== atl (Atlastin) in Drosophila melanogaster ==

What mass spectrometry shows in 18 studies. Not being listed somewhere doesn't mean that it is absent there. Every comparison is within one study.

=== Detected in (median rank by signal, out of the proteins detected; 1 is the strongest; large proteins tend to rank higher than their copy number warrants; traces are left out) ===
• whole body; no. 830 of 3100 (3 studies, 640 to 1300)
• S2R+ cells; no. 980 of 4200 (1 study)
• prepupa; no. 1300 of 6900 (1 study)
• testis; no. 1200 of 5700 (1 study)
• flight muscle; no. 790 of 2200 (1 study)
• larva; no. 1200 of 5100 (2 studies, 940 to 1500)
• embryo; no. 790 of 1600 (1 study)
• head; no. 1400 of 5300 (3 studies, 1000 to 1600)
• midgut; no. 930 of 1900 (2 studies, 920 to 940)
• male accessory gland; no. 910 of 1500 (1 study)
• female reproductive tract; no. 1100 of 1700 (1 study)

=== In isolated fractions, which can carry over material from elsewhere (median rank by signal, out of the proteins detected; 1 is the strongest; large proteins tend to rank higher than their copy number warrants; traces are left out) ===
• S2 cells, lipid droplets; no. 380 of 4100 (1 study)
• L2-4 cells, membranes; no. 650 of 3900 (1 study)
• L2-4 cells, soluble nuclear extract; no. 800 of 3800 (1 study)
• L2-4 cells, cytoplasm; no. 940 of 3300 (1 study)
• L2-4 cells, chromatin; no. 1000 of 3400 (1 study)

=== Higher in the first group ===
• P. entomophila infection (16 h) vs uninfected, in dissected guts of adult female Drosophila melanogaster: 1.7-fold (n=5)

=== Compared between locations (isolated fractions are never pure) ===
• jump muscle vs flight muscle, in Drosophila melanogaster: 1.8-fold higher (n=2)